Title: Caenorhabditis elegans algn-2 Alpha-1,3/1,6-mannosyltransferase ALG2 [Q19265]

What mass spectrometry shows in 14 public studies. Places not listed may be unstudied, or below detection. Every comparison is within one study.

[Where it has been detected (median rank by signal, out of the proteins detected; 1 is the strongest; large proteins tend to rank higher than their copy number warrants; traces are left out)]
* whole organism	#2000 of 5100 (3 studies, 1900 to 2600)
* whole body	#2300 of 5100 (2 studies)
* young adult	#2500 of 5200 (2 studies, 2100 to 2800)
* whole animal	#3000 of 5500 (2 studies, 2600 to 3400)

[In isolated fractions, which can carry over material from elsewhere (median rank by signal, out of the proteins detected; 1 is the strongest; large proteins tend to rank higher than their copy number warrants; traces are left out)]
* whole animal, insoluble fraction	#1100 of 3900 (1 study)

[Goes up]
* single whole adult Caenorhabditis elegans worms | adult day 10 vs adult day 1 | 1.7× (n=10)
* single whole adult Caenorhabditis elegans worms | adult day 5 vs adult day 1 | 1.8× (n=11)
* insoluble fraction of lysate from non-synchronized hsp-17 deletion Caenorhabditis elegans heated at 37 °C | added Sip1 vs no added chaperone | 2.1× (n=4)

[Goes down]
* whole L1 larvae of Caenorhabditis elegans lin-52(n771) mutants | UV-B (60 mJ/cm2, 6 h) vs mock treatment | 1.5× (n=5)

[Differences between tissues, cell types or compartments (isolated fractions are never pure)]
* Caenorhabditis elegans | gonad vs intestine, tissue pooled from five worms | 5.5× lower (n=4)